**Ranbp1 (Ran-specific GTPase-activating protein), Mus musculus (entries 1 to 251 of 502)**

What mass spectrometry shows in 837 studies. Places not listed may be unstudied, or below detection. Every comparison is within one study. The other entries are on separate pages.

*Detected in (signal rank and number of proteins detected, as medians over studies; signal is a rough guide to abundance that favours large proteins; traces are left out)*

  small cell lung cancer cells: no. 140 of 5700 (1 study)
  pluripotent stem cells: no. 160 of 7000 (1 study)
  GT1-7 cells: no. 120 of 3700 (1 study)
  Hoxb8 progenitor cells: no. 150 of 4800 (1 study)
  RAW264.7 cells (Mus musculus with Streptococcus suis): no. 120 of 2800 (1 study)
  pancreatic epithelial cells: no. 160 of 5400 (1 study)
  somites: no. 210 of 7500 (1 study)
  Renca cells: no. 73 of 920 (1 study)
  posterior presomitic mesoderm: no. 220 of 7400 (1 study)
  MPC3 cells: no. 130 of 2500 (1 study)
  activated splenocytes: no. 190 of 5000 (1 study)
  lung adenocarcinoma cells: no. 200 of 5500 (1 study)
  mast cells: no. 220 of 6600 (1 study)
  MEF cells: no. 200 of 5100 (1 study)
  BV-2 cells: no. 210 of 6000 (5 studies, 100 to 590)
  anterior presomitic mesoderm: no. 240 of 7500 (1 study)
  activated T cells: no. 140 of 2300 (1 study)
  mIMCD-3 cells: no. 210 of 5100 (2 studies, 140 to 290)
  head: no. 240 of 5800 (1 study)
  retinal progenitor cells: no. 210 of 4700 (1 study)
  Pfa1 cells: no. 200 of 4100 (1 study)
  neuroblastoma tumor: no. 290 of 8200 (2 studies, 230 to 350)
  thymus: no. 290 of 7800 (3 studies, 260 to 450)
  Hepa 1-6 cells: no. 260 of 6100 (2 studies, 180 to 330)
  BMA3.1A7 cells: no. 240 of 5500 (1 study)
  pancreatic cancer cells: no. 280 of 7100 (1 study)
  leukemia stem cells: no. 260 of 6100 (2 studies, 250 to 280)
  LM3 cells: no. 260 of 5800 (1 study)
  RIL-175 cells: no. 150 of 1900 (1 study)
  femur: no. 290 of 6200 (1 study)
  late 2-cell embryo: no. 270 of 5200 (2 studies, 190 to 340)
  RAW264.7 cells: no. 260 of 4900 (5 studies, 190 to 490)
  Hoxb8-FL cells: no. 190 of 2600 (1 study)
  CD8+ T cells: no. 310 of 6500 (15 studies, middle half 230 to 630)
  embryonic stem cells: no. 270 of 4900 (26 studies, middle half 220 to 440)
  CGR8 cells: no. 300 of 6000 (1 study)
  NIH-3T3 cells: no. 250 of 4100 (10 studies, middle half 200 to 390)
  renal proximal tubule cells: no. 180 of 2000 (1 study)
  testis: no. 270 of 4800 (10 studies, middle half 240 to 480)
  blood progenitor cells: no. 360 of 8300 (1 study)
  late 1-cell embryo: no. 290 of 5200 (2 studies, 160 to 410)
  NCU10K cells: no. 240 of 3600 (1 study)
  cardiac outflow tract: no. 320 of 6200 (1 study)
  round spermatids: no. 320 of 6100 (2 studies, 270 to 370)
  tenocytes: no. 320 of 6200 (1 study)
  preCFU-E bone marrow progenitors: no. 280 of 4400 (1 study)
  immortalized bone marrow-derived macrophages: no. 280 of 4400 (5 studies, 85 to 360)
  3T3-L1 adipocytes: no. 230 of 3000 (1 study)
  hematopoietic progenitor cells: no. 350 of 6600 (1 study)
  pre-B cells: no. 240 of 3000 (2 studies, 93 to 380)
  Neuro-2a cells: no. 320 of 5200 (4 studies, 270 to 380)
  bone marrow pro/pre-B cells: no. 290 of 4200 (1 study)
  neocortex: no. 320 of 5100 (1 study)
  AML cells: no. 330 of 5600 (1 study)
  embryonic cerebral cortex: no. 350 of 6200 (2 studies, 200 to 500)
  cytotoxic T cells: no. 370 of 6600 (5 studies, 310 to 420)
  CLU177 cells: no. 300 of 4100 (1 study)
  neural stem cells: no. 280 of 3600 (4 studies, 120 to 810)
  pelvis: no. 370 of 6100 (1 study)
  NSC-34 cells: no. 380 of 6300 (1 study)
  embryonic fibroblasts: no. 340 of 4800 (26 studies, middle half 260 to 490)
  MutuDC cells: no. 390 of 6400 (1 study)
  cultured microglia: no. 410 of 7000 (1 study)
  neural progenitor cells: no. 240 of 2400 (3 studies, 210 to 480)
  Hoxb8-derived neutrophils: no. 310 of 3900 (1 study)
  MII oocytes: no. 360 of 5200 (3 studies, 190 to 660)
  forearm bone: no. 410 of 6400 (1 study)
  Hoxb8-derived macrophages: no. 370 of 5100 (2 studies, 280 to 450)
  Ba/F3 cells: no. 360 of 4900 (3 studies, 340 to 440)
  gastruloids: no. 370 of 5000 (1 study)
  tail tendon: no. 260 of 2300 (1 study)
  J774A.1 cells: no. 420 of 5900 (1 study)
  C2C12 myoblasts: no. 230 of 1700 (1 study)
  LSK hematopoietic stem and progenitor cells: no. 220 of 1500 (1 study)
  macrophages: no. 420 of 5500 (2 studies, 390 to 450)
  lung tumor: no. 400 of 5000 (2 studies, 350 to 450)
  spleen T cells: no. 330 of 3300 (1 study)
  peritoneal macrophages: no. 480 of 6800 (1 study)
  granulosa cells: no. 330 of 3200 (1 study)
  fetal liver HSPCs: no. 360 of 3800 (1 study)
  ovary: no. 490 of 6900 (2 studies, 190 to 790)
  intestine: no. 520 of 7600 (3 studies, 260 to 810)
  oocytes: no. 310 of 2800 (6 studies, 170 to 460)
  intestinal organoids: no. 410 of 4600 (3 studies, 390 to 550)
  γδT17 cells: no. 470 of 6100 (1 study)
  blastocyst: no. 390 of 4200 (5 studies, 280 to 480)
  primary neurons: no. 430 of 5000 (2 studies, 420 to 440)
  orthotopic ovarian tumor: no. 190 of 930 (1 study)
  embryo: no. 480 of 5400 (2 studies, 280 to 680)
  skin fibroblasts: no. 480 of 5400 (1 study)
  osteoclasts: no. 390 of 3400 (1 study)
  spermatogonia: no. 510 of 5900 (2 studies, 350 to 670)
  kidney medullary cells: no. 430 of 4200 (1 study)
  bEnd.3 cells: no. 490 of 5300 (2 studies, 320 to 660)
  pancreatic cancer organoids: no. 480 of 5100 (1 study)
  CT26 cells: no. 310 of 2100 (1 study)
  iKras PDAC cells: no. 480 of 5100 (1 study)
  preMegE bone marrow progenitors: no. 440 of 4200 (1 study)
  inhibitory forebrain neurons: no. 420 of 3800 (1 study)
  activated B cells: no. 610 of 7800 (2 studies, 280 to 940)
  spleen: no. 550 of 6100 (13 studies, middle half 460 to 950)
  lineage-negative bone marrow cells: no. 450 of 4000 (1 study)
  oocytes and preimplantation embryos: no. 370 of 2600 (1 study)
  cancer-associated fibroblasts: no. 550 of 5500 (1 study)
  Paneth cells (Mus musculus with Salmonella enterica): no. 500 of 4600 (1 study)
  blood myeloid cells: no. 580 of 6000 (1 study)
  immortalized macrophages: no. 440 of 3400 (2 studies, 430 to 450)
  peripheral nerve: no. 410 of 2900 (1 study)
  natural killer cells: no. 510 of 4600 (2 studies, 210 to 820)
  Pfa1 embryonic fibroblasts: no. 330 of 1900 (1 study)
  CD4+ T cells: no. 600 of 6100 (9 studies, middle half 230 to 640)
  bone marrow stromal cells: no. 220 of 800 (1 study)
  monocytic MDSCs: no. 340 of 1900 (1 study)
  mammary tumor cells: no. 410 of 2800 (2 studies, 210 to 610)
  Paneth cells: no. 530 of 4600 (1 study)
  pancreatic ductal adenocarcinoma xenograft (Homo sapiens with Mus musculus): no. 420 of 2800 (1 study)
  thoracic aorta: no. 710 of 7900 (1 study)
  AML12 cells: no. 510 of 4100 (3 studies, 450 to 540)
  bone marrow neutrophils: no. 490 of 3700 (4 studies, 370 to 1300)
  bone marrow-derived macrophages (Mus musculus with Mycobacterium avium): no. 370 of 2100 (1 study)
  T cells: no. 580 of 5100 (4 studies, 160 to 920)
  muscle stem cells: no. 620 of 5900 (2 studies, 330 to 920)
  MC3T3 cells: no. 180 of 480 (1 study)
  lens: no. 450 of 3100 (2 studies, 310 to 590)
  primary myoblasts: no. 580 of 5000 (2 studies, 500 to 660)
  calvarial osteoblasts: no. 570 of 4800 (1 study)
  embryo head: no. 710 of 7400 (1 study)
  bone marrow inflammatory monocytes: no. 680 of 6700 (1 study)
  IMG microglial cells: no. 730 of 7700 (2 studies, 490 to 980)
  hypothalamus: no. 520 of 3900 (9 studies, middle half 480 to 650)
  C2C12 cells: no. 650 of 6100 (2 studies, 290 to 1000)
  cochlea: no. 300 of 1300 (1 study)
  spermatocytes: no. 710 of 7000 (1 study)
  marginal zone B cells: no. 590 of 4900 (1 study)
  splenic marginal zone B cells: no. 600 of 4900 (1 study)
  bone marrow: no. 440 of 2600 (5 studies, 280 to 750)
  morula: no. 420 of 2400 (4 studies, 230 to 610)
  kidney abscess (Mus musculus with Staphylococcus aureus): no. 390 of 2100 (1 study)
  pericytes: no. 610 of 5000 (1 study)
  frontal cortex: no. 560 of 4200 (3 studies, 550 to 820)
  reprogrammed hepatocytes: no. 540 of 3800 (1 study)
  N9 microglia: no. 690 of 6300 (1 study)
  calvaria: no. 590 of 4600 (1 study)
  spinal cord macrophages: no. 810 of 8400 (1 study)
  Y1 cells: no. 520 of 3400 (1 study)
  cortical neurons: no. 630 of 4900 (9 studies, middle half 410 to 790)
  visceral adipose tissue: no. 720 of 6300 (2 studies, 440 to 1000)
  bone marrow-derived dendritic cells: no. 490 of 2900 (2 studies, 310 to 660)
  astrocytes: no. 750 of 6800 (2 studies, 530 to 980)
  glomeruli: no. 900 of 9700 (1 study)
  pancreatic beta cells: no. 480 of 2700 (2 studies, 230 to 720)
  paw skin: no. 760 of 6900 (2 studies, 680 to 850)
  reticulocytes: no. 410 of 2000 (1 study)
  gonadal white adipocytes: no. 810 of 7600 (1 study)
  sciatic nerve: no. 750 of 6400 (5 studies, 500 to 1200)
  MIN6 cells: no. 700 of 5600 (2 studies, 620 to 790)
  back skin: no. 560 of 3600 (1 study)
  lymph node T cells: no. 790 of 7000 (1 study)
  microglia: no. 720 of 5600 (10 studies, middle half 590 to 940)
  cardiac endothelial cells: no. 440 of 2100 (1 study)
  full-grown oocytes: no. 540 of 3200 (2 studies, 290 to 800)
  abscess interface (Mus musculus with Staphylococcus aureus): no. 450 of 2200 (1 study)
  olfactory bulb: no. 580 of 3600 (3 studies, 580 to 810)
  bone marrow monocytes: no. 620 of 4100 (1 study)
  fibroblasts: no. 780 of 6400 (2 studies, 260 to 1300)
  large intestine: no. 840 of 7300 (1 study)
  4-cell embryo: no. 410 of 1700 (4 studies, 340 to 480)
  splenic CD4+ T cells: no. 410 of 1700 (1 study)
  bone marrow-derived macrophages: no. 590 of 3600 (13 studies, middle half 420 to 630)
  pancreatic islets: no. 750 of 5700 (6 studies, 560 to 890)
  dentate gyrus granule cell layer: no. 610 of 3700 (1 study)
  T-cell blasts: no. 640 of 4100 (1 study)
  germinal vesicle oocytes: no. 620 of 3800 (2 studies, 440 to 800)
  cortical projection neurons: no. 380 of 1400 (1 study)
  subcutaneous adipose tissue: no. 800 of 6200 (2 studies, 520 to 1100)
  cortical cultures: no. 530 of 2700 (2 studies, 120 to 930)
  8-cell embryo: no. 450 of 1900 (4 studies, 360 to 540)
  1-cell embryo: no. 460 of 2000 (2 studies, 460 to 470)
  back skin dermis: no. 450 of 1900 (1 study)
  pancreas: no. 870 of 7000 (3 studies, 780 to 1700)
  C2C12 myotubes: no. 640 of 3700 (4 studies, 230 to 1200)
  cortex: no. 690 of 4200 (3 studies, 480 to 860)
  jejunum: no. 780 of 5400 (3 studies, 560 to 3100)
  forepaw: no. 630 of 3500 (1 study)
  brainstem: no. 750 of 5000 (2 studies, 570 to 940)
  spinal cord neural stem cells: no. 800 of 5400 (1 study)
  ear dermis: no. 490 of 2000 (1 study)
  2-cell embryo: no. 470 of 1800 (2 studies, 420 to 530)
  spleen B cells: no. 850 of 5900 (2 studies, 780 to 910)
  hippocampal CA pyramidal cell layer: no. 680 of 3800 (1 study)
  B16-F10 cells: no. 970 of 7400 (1 study)
  cecum: no. 730 of 4200 (1 study)
  intestinal epithelial cells: no. 980 of 7300 (1 study)
  bone marrow-derived dendritic cells (Mus musculus with Murine coronavirus): no. 580 of 2600 (1 study)
  lung: no. 850 of 5400 (20 studies, middle half 690 to 1100)
  lung fibroblasts: no. 980 of 7100 (1 study)
  skin: no. 600 of 2600 (4 studies, 500 to 790)
  muscle satellite cells: no. 610 of 2700 (1 study)
  gonadal adipose tissue: no. 950 of 6400 (1 study)
  podocytes: no. 880 of 5500 (2 studies, 250 to 1500)
  colonic mucus: no. 460 of 1500 (1 study)
  splenic red pulp macrophages: no. 960 of 6400 (1 study)
  KPK cells: no. 730 of 3700 (1 study)
  hippocampal graft (Homo sapiens with Mus musculus): no. 1100 of 7600 (1 study)
  lung tumor-derived cells: no. 520 of 1800 (1 study)
  cortical neurons (Mus musculus with West Nile virus): no. 860 of 4800 (1 study)
  colon: no. 710 of 3300 (12 studies, middle half 640 to 800)
  cerebral cortex: no. 830 of 4400 (16 studies, middle half 710 to 1300)
  preosteoclasts: no. 930 of 5600 (1 study)
  subcutaneous white adipose tissue: no. 1000 of 6100 (3 studies, 970 to 1700)
  cortical cultures (Mus musculus with Human alphaherpesvirus 1): no. 820 of 4100 (1 study)
  cortical GFP-negative cells: no. 810 of 3900 (2 studies, 700 to 920)
  small intestine: no. 1000 of 6000 (2 studies, 840 to 1200)
  peritoneal exudate cells: no. 890 of 4700 (1 study)
  epididymal white adipose tissue: no. 890 of 4800 (5 studies, 760 to 1100)
  midbrain: no. 930 of 5100 (1 study)
  aorta: no. 680 of 2800 (6 studies, 440 to 940)
  striatum: no. 900 of 4700 (11 studies, middle half 830 to 1000)
  cortical astrocytes: no. 830 of 3900 (2 studies, 290 to 1400)
  cortico-hippocampal neurons: no. 820 of 3800 (1 study)
  seminal vesicle: no. 320 of 560 (1 study)
  embryonic heart ventricle: no. 300 of 500 (1 study)
  stomach: no. 1200 of 7700 (3 studies, 660 to 1400)
  hippocampus: no. 880 of 4100 (47 studies, middle half 640 to 1100)
  retina: no. 840 of 3800 (14 studies, middle half 690 to 1100)
  cultured hippocampal neurons: no. 920 of 4400 (1 study)
  brain: no. 950 of 4700 (44 studies, middle half 690 to 1200)
  prostate: no. 770 of 3100 (2 studies, 730 to 820)
  ventral tegmental area: no. 800 of 3200 (1 study)
  hematopoietic stem cells: no. 550 of 1500 (3 studies, 470 to 700)
  metaphase II oocytes: no. 580 of 1600 (1 study)
  liver sinusoidal endothelial cells: no. 1200 of 6500 (1 study)
  cerebellum: no. 860 of 3600 (11 studies, middle half 640 to 940)
  adipose tissue: no. 1200 of 6500 (1 study)
  sublingual gland: no. 890 of 3900 (1 study)
  mini-oocytes: no. 1100 of 6000 (1 study)
  right atrium: no. 1100 of 5500 (2 studies, 910 to 1300)
  prefrontal cortex: no. 1100 of 5600 (4 studies, 860 to 2800)
  synovial fluid: no. 660 of 2000 (1 study)
  muscle-tendon junction: no. 880 of 3400 (1 study)
  kidney tubules: no. 1200 of 6100 (2 studies, 1100 to 1200)
  dorsal root ganglion: no. 1300 of 7900 (3 studies, 1200 to 1900)
  small intestine epithelium: no. 1000 of 4200 (2 studies, 840 to 1200)
  lens fiber cells: no. 740 of 2300 (1 study)
  left ventricle: no. 1100 of 4700 (6 studies, 770 to 1500)
  spinal cord: no. 890 of 3300 (5 studies, 480 to 1200)
  left atrium: no. 1100 of 5300 (2 studies, 940 to 1300)
  ML-1 cells: no. 1300 of 7000 (1 study)
  forebrain excitatory neurons: no. 1100 of 4700 (1 study)
  LLC cells: no. 1200 of 5500 (1 study)
  peritoneal mast cells: no. 1100 of 4700 (1 study)